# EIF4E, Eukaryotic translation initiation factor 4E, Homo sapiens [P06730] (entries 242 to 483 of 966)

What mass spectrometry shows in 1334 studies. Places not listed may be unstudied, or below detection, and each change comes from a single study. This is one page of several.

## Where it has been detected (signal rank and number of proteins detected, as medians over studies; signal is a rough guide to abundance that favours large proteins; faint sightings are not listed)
Panc 10.05 cells — #1000 of 5500 (1 study)
platelets — #810 of 3300 (6 studies, 440 to 1200)
SK-HEP-1 cells — #860 of 3600 (1 study)
articular chondrocytes — #1200 of 7200 (1 study)
BeWo b30 cells — #900 of 4000 (1 study)
HPB-ALL cells — #810 of 3200 (1 study)
jejunal enteroids — #1200 of 6700 (1 study)
BT-474 cells — #1100 of 5800 (4 studies, 680 to 2800)
HLE-B3 cells — #970 of 4600 (1 study)
valve interstitial cells — #1200 of 7600 (1 study)
HPNE cells — #1000 of 4900 (1 study)
frontal lobe — #780 of 3000 (1 study)
ALL-SIL cells — #820 of 3300 (1 study)
induced neurons — #1100 of 5900 (5 studies, 740 to 2200)
U-87 MG cells — #1000 of 5200 (4 studies, 730 to 1300)
MOLT-16 cells — #830 of 3400 (1 study)
OCI cells — #770 of 2900 (1 study)
stratum corneum — #860 of 3500 (1 study)
iPSC-derived cortical neurons — #1100 of 5500 (2 studies, 740 to 1400)
PANC-1 and stellate cell co-culture — #680 of 2200 (1 study)
brain organoids (Homo sapiens with Oropouche virus) — #1100 of 5200 (1 study)
intestinal organoid monolayers (Homo sapiens with microbial community) — #1200 of 6300 (1 study)
reticulocytes — #500 of 1200 (1 study)
ML-2 cells — #1100 of 5800 (1 study)
HepG2 cells — #1100 of 5800 (21 studies, middle half 740 to 1600)
fibroblasts (Homo sapiens with Murine respirovirus) — #1300 of 7300 (1 study)
DLD-1 cells — #910 of 3800 (9 studies, middle half 900 to 1300)
LPS141 cells — #1200 of 6600 (1 study)
T24 cells — #1300 of 7700 (2 studies, 1200 to 1400)
MDA-MB-415 cells — #940 of 4000 (1 study)
HEK293A cells — #980 of 4400 (1 study)
pancreatic tumor — #1300 of 7600 (3 studies, 1200 to 2700)
Calu-3 cells — #1300 of 7400 (2 studies, 860 to 1700)
SNU-387 cells — #1200 of 6300 (2 studies, 950 to 1400)
HEK293T cells — #1100 of 5100 (48 studies, middle half 780 to 1400)
A375R cells — #1100 of 5600 (1 study)
THP-1 cells (Homo sapiens with Semliki Forest virus) — #1100 of 4900 (1 study)
red blood cells — #460 of 930 (1 study)
Flp-In 293 cells — #1300 of 7700 (1 study)
skin-derived mast cells — #960 of 4100 (1 study)
A1847 cells — #1000 of 4400 (1 study)
KG-1 cells — #1200 of 6000 (1 study)
RPTEC/TERT1 cells — #870 of 3300 (2 studies, 850 to 900)
astrocytes (Homo sapiens with Severe acute respiratory syndrome coronavirus 2) — #1100 of 5600 (1 study)
HGEK-16 gingival keratinocytes (Homo sapiens with Aggregatibacter aphrophilus with Aggregatibacter actinomycetemcomitans) — #880 of 3300 (1 study)
THP-1 cells (Homo sapiens with Mycobacterium marinum) — #840 of 3100 (1 study)
peripheral blood leukemia cells — #1100 of 5600 (3 studies, 1100 to 1300)
JeKo-1 cells — #1100 of 5500 (1 study)
AC16 cells — #1200 of 6500 (2 studies, 1200 to 1300)
A549 cells — #1200 of 6200 (30 studies, middle half 880 to 1600)
A375 cells — #1200 of 5800 (15 studies, middle half 1000 to 1500)
OVCAR-3 cells — #1300 of 7300 (3 studies, 910 to 1700)
CD8+ T cells — #710 of 2100 (3 studies, 630 to 1000)
tumor pericytes — #1200 of 5600 (1 study)
PEER cells — #900 of 3400 (1 study)
CD8+ CAR-T cells — #1200 of 6400 (1 study)
MDA-MB-231 cells — #1000 of 4200 (39 studies, middle half 800 to 1200)
dermal lymphatic endothelial cells — #1100 of 4600 (1 study)
intrahepatic cholangiocarcinoma cell lines — #800 of 2700 (1 study)
glioblastoma cells — #1100 of 5000 (6 studies, 800 to 1300)
iPSC-derived neuronal cells — #1400 of 7600 (1 study)
HBEC3-KT cells — #1100 of 4600 (1 study)
iPSC-derived neural stem cells (Homo sapiens with Dengue virus) — #600 of 1500 (1 study)
QH cells — #930 of 3500 (1 study)
melanoma — #1300 of 7300 (3 studies, 430 to 2200)
differentiated neurons — #890 of 3200 (1 study)
astrocytes (Homo sapiens with Human immunodeficiency virus 1 with Severe acute respiratory syndrome coronavirus 2) — #1200 of 5600 (1 study)
Caco-2 cells — #1100 of 4900 (6 studies, 470 to 1200)
NT2-D1 cells — #1100 of 4800 (1 study)
RD cells — #1400 of 7700 (2 studies, 1100 to 1600)
embryonic stem cells — #1300 of 7200 (5 studies, 900 to 2400)
UM-UC-3 cells — #1000 of 4100 (2 studies, 910 to 1100)
LN-229 cells — #850 of 2900 (1 study)
rectal cancer — #1000 of 4000 (1 study)
MelJuSo cells — #1100 of 5000 (2 studies, 700 to 1600)
OV231 cells — #1300 of 7200 (1 study)
HPAC cells — #1000 of 4300 (2 studies)
thymus — #880 of 3100 (1 study)
T47D cells — #1000 of 4300 (8 studies, middle half 1000 to 1400)
KARPAS-45 cells — #930 of 3400 (1 study)
pluripotent stem cell-derived neurons — #1000 of 4100 (1 study)
fibroblasts (Homo sapiens with Human betaherpesvirus 5) — #1300 of 6900 (1 study)
IMR-32 cells — #900 of 3200 (1 study)
naive B cells — #920 of 3300 (2 studies, 920 to 930)
coronary artery endothelial cells — #1000 of 3900 (4 studies, 480 to 1700)
U937 cells — #1200 of 5800 (5 studies, 950 to 2200)
HGEK-16 gingival keratinocytes (Homo sapiens with Aggregatibacter aphrophilus) — #930 of 3300 (1 study)
pancreatic cancer cells — #1300 of 6300 (3 studies, 750 to 2000)
LNCaP cells — #1100 of 5000 (8 studies, middle half 770 to 1400)
brain microvascular endothelial cells — #1100 of 4900 (5 studies, 1000 to 1600)
THP-1 macrophages (Homo sapiens with Vaccinia virus) — #1400 of 7200 (1 study)
lung — #1200 of 5300 (6 studies, 880 to 1800)
GP2d cells — #1300 of 6200 (1 study)
SK-N-SH cells (Homo sapiens with West Nile virus) — #930 of 3200 (1 study)
Caco-2 cells (Homo sapiens with Severe acute respiratory syndrome coronavirus 2) — #1200 of 5100 (4 studies, 1100 to 1500)
iPSC-derived cardiomyocytes — #1300 of 6000 (7 studies, 910 to 2100)
CCRF-CEM cells — #990 of 3600 (1 study)
thrombus — #790 of 2300 (1 study)
SW1710 cells — #830 of 2500 (1 study)
HCC38 cells — #510 of 960 (1 study)
exocrine pancreas — #1300 of 5800 (2 studies, 780 to 1700)
OE33 cells — #1100 of 4600 (2 studies, 750 to 1500)
coronary artery smooth muscle cells — #990 of 3600 (2 studies, 960 to 1000)
pancreatic stellate cells — #870 of 2800 (2 studies, 790 to 950)
osteoblasts — #1400 of 7100 (1 study)
NCI-H1975 cells — #1200 of 5500 (2 studies, 990 to 1500)
gastric cancer cell lines — #1400 of 7500 (1 study)
JHOC-5 cells — #1400 of 6900 (2 studies)
SKOV3-IP1 cells — #1300 of 6300 (1 study)
myoblasts — #860 of 2700 (2 studies, 650 to 1100)
MIA PaCa-2 cells — #1200 of 5200 (12 studies, middle half 960 to 1300)
menstrual blood-derived mesenchymal stem cells — #600 of 1300 (1 study)
SK-MEL-28 cells — #1400 of 7000 (2 studies, 1300 to 1500)
iPSC-derived neural stem cells (Homo sapiens with Zika virus) — #650 of 1500 (1 study)
IGROV1 cells — #1200 of 5200 (1 study)
NCH82 cells — #860 of 2600 (1 study)
HGEK-16 gingival keratinocytes — #930 of 3100 (1 study)
SEM cells — #1500 of 8100 (1 study)
MCF-7 cells — #1100 of 4200 (35 studies, middle half 840 to 1400)
HMC3 cells — #1500 of 8100 (2 studies, 1400 to 1600)
MKL-1 cells (Homo sapiens with Merkel cell polyomavirus) — #1100 of 3900 (1 study)
low-density neutrophils — #970 of 3200 (1 study)
SK-N-SH cells (Homo sapiens with Japanese encephalitis virus) — #960 of 3200 (1 study)
HSB-2 cells — #980 of 3300 (1 study)
iPSC-derived neural stem cells — #660 of 1500 (1 study)
fibroblasts — #1300 of 5700 (6 studies, 800 to 1500)
renal proximal tubular epithelial cells — #1500 of 7500 (1 study)
MCF7-TR cells — #610 of 1300 (1 study)
HFFF-TERT fibroblasts — #1400 of 6900 (2 studies, 1400 to 1500)
iPSC-derived microglia — #1200 of 4800 (4 studies, 690 to 1400)
CaOV3 cells — #1200 of 5000 (1 study)
cerebral organoids — #1400 of 6500 (6 studies, 1100 to 1700)
ACHN cells — #1000 of 3400 (1 study)
HK-2 cells (Homo sapiens with Severe acute respiratory syndrome coronavirus 2) — #1100 of 4300 (1 study)
head and neck squamous cell carcinoma tumor — #1700 of 9200 (1 study)
prostate cancer cells — #1600 of 8400 (2 studies, 800 to 2400)
pancreatic stroma — #780 of 2000 (1 study)
cortical neurons — #810 of 2200 (1 study)
HFFF-TERT fibroblasts (Homo sapiens with Vaccinia virus) — #1400 of 6900 (2 studies, 1400 to 1500)
P12-ICHIKAWA cells — #1000 of 3300 (1 study)
placenta barrier model — #1500 of 7000 (1 study)
KURAMOCHI cells — #1200 of 5100 (1 study)
hepatic stellate cells — #1400 of 6400 (1 study)
intermediate monocytes — #1100 of 4100 (1 study)
WI-38 cells — #880 of 2500 (1 study)
granulosa cells — #1100 of 4000 (4 studies, 1000 to 1300)
RPE1 cells — #970 of 3000 (5 studies, 660 to 1200)
hTERT-BJ-5ta fibroblasts — #850 of 2300 (1 study)
H1975 cells — #970 of 3000 (1 study)
H4 neuroglioma cells — #1000 of 3500 (1 study)
vertebra — #1300 of 5700 (1 study)
intestinal epithelial cell monolayers — #1300 of 5500 (1 study)
A549 cells (Homo sapiens with Influenza B virus) — #1300 of 5300 (1 study)
liver metastasis — #1500 of 7000 (1 study)
thoracic aorta — #1500 of 6800 (1 study)
memory T cells — #1300 of 5500 (1 study)
22Rv1 cells — #1300 of 5100 (9 studies, middle half 1000 to 1700)
renal proximal tubular epithelial cells (Homo sapiens with BK polyomavirus) — #1500 of 7500 (1 study)
kidney tubular epithelial cells — #1700 of 9200 (1 study)
Caki-2 cells — #820 of 2100 (2 studies, 550 to 1100)
outer annulus fibrosus — #700 of 1500 (1 study)
placental villi — #1000 of 3200 (1 study)
LN-18 cells — #860 of 2300 (1 study)
Huh7 cells (Homo sapiens with Severe acute respiratory syndrome coronavirus 2) — #1400 of 5900 (2 studies, 1100 to 1600)
A549 cells (Homo sapiens with Human adenovirus C serotype 5) — #1300 of 5600 (1 study)
AsPC-1 cells — #1100 of 4000 (3 studies, 1100 to 1700)
DKFZ-BT40 cells — #1400 of 5600 (1 study)
OCI-Ly1 cells — #1600 of 7900 (1 study)
BT-20 cells — #1400 of 6000 (2 studies, 1000 to 1800)
Capan-2 cells — #1100 of 3700 (2 studies)
premotor cortex — #1100 of 3700 (1 study)
stem cell-derived cardiomyocyte aggregates — #1200 of 4000 (1 study)
naive T cells — #1300 of 5400 (1 study)
Ishikawa cells — #1300 of 5400 (2 studies, 680 to 2000)
TT cells — #1700 of 8100 (1 study)
monocyte-derived macrophages — #1300 of 5000 (8 studies, middle half 1300 to 1600)
OKF6/TERT1 cells — #1200 of 4100 (1 study)
Huh-7 Lunet cells — #960 of 2700 (1 study)
HFFF2 cells (Homo sapiens with Human betaherpesvirus 5) — #1500 of 6800 (1 study)
neural stem cell spheroids — #950 of 2600 (1 study)
aortic smooth muscle cells — #1300 of 5300 (1 study)
143B cells — #1200 of 4500 (1 study)
peripheral blood leukocytes — #1200 of 4100 (1 study)
embryo — #640 of 1200 (1 study)
NCI-H23 cells — #1400 of 5400 (2 studies, 1200 to 1600)
PC-3 cells — #1400 of 5800 (10 studies, middle half 1100 to 1500)
SK-N-SH cells — #1100 of 3300 (1 study)
adipose-derived stem cells — #1000 of 3100 (1 study)
astrocytes — #1200 of 4000 (3 studies, 830 to 1400)
honeycomb cyst airway — #1100 of 3500 (1 study)
ovarian tumor — #1600 of 7300 (3 studies, 1100 to 1700)
WM-266-4 cells — #930 of 2500 (1 study)
CD34+ hematopoietic stem/progenitor cells — #1600 of 7000 (1 study)
TIG-3 cells — #1600 of 6700 (1 study)
Mast97 cells — #1800 of 8700 (1 study)
frontal cortex — #1200 of 4100 (3 studies, 1200 to 2000)
A549 cells (Homo sapiens with Influenza A virus) — #1600 of 7100 (4 studies, 1100 to 2700)
PNT1A cells — #1400 of 5300 (1 study)
MAST109 cells — #1800 of 8700 (1 study)
luminal progenitor cells — #1500 of 5800 (1 study)
A-498 cells — #1400 of 5300 (2 studies, 920 to 1900)
AML blasts — #1500 of 5800 (2 studies, 1000 to 1900)
NCI-H2030 cells — #1400 of 5600 (2 studies, 1400 to 1500)
ES-2 cells — #1300 of 4800 (1 study)
Expi293F cells — #1100 of 3400 (1 study)
Burkitt lymphoma tumor — #1300 of 4900 (1 study)
TEX cells — #1600 of 6800 (1 study)
CD4+ CAR-T cells — #1400 of 5100 (1 study)
myoblasts (Homo sapiens with Zika virus) — #1100 of 3300 (1 study)
patient-derived glioblastoma cells — #1200 of 4100 (1 study)
KMS-34 cells — #1300 of 4700 (1 study)
HUVEC-CS cells — #1500 of 5900 (1 study)
pancreas — #1200 of 3600 (6 studies, 1100 to 2000)
DAOY cells — #1500 of 5900 (2 studies, 1300 to 1700)
SCC13 cells — #1300 of 4400 (1 study)
NALM-6 cells — #1800 of 8100 (1 study)
ECRF24 cells — #1100 of 3300 (1 study)
melanoma tumor — #1000 of 2700 (1 study)
BT-549 cells — #1500 of 5900 (4 studies, 1100 to 2600)
tumor-associated macrophages — #1300 of 4700 (2 studies, 1200 to 1500)
anterior lens capsule — #1400 of 5500 (1 study)
SU.86.86 cells — #1700 of 7900 (1 study)
oocytes — #860 of 1900 (1 study)
esophagus — #1300 of 4600 (4 studies, 1200 to 2500)
cortical plate — #1000 of 2600 (1 study)
CHLA-266 cells — #1000 of 2700 (1 study)
bone marrow mesenchymal stem cells — #1500 of 5500 (2 studies, 1000 to 1900)
SK-N-BE(2)-C cells — #1400 of 4700 (1 study)
A673 cells — #1500 of 5900 (2 studies, 1200 to 1800)
H1688 cells — #920 of 2200 (1 study)
A549-hACE2 cells (Homo sapiens with Severe acute respiratory syndrome coronavirus 2) — #1600 of 6700 (1 study)
tear fluid — #1100 of 3000 (5 studies, 960 to 1400)
DKFZ-BT66 cells — #1500 of 5700 (1 study)
choroid plexus organoids — #1600 of 6300 (1 study)
MDA-MB-436 cells — #810 of 1600 (1 study)
chronic lymphocytic leukemia cells — #1200 of 3800 (3 studies, 1100 to 1500)
MDA-MB-468 cells — #1500 of 5600 (5 studies, 950 to 3000)
induced regulatory T cells — #1200 of 3500 (1 study)
activated CD4+ T cells — #1200 of 3400 (1 study)
hippocampal graft (Homo sapiens with Mus musculus) — #1800 of 7600 (1 study)
spleen — #1100 of 3200 (1 study)
A549-hACE2 cells — #1600 of 6700 (1 study)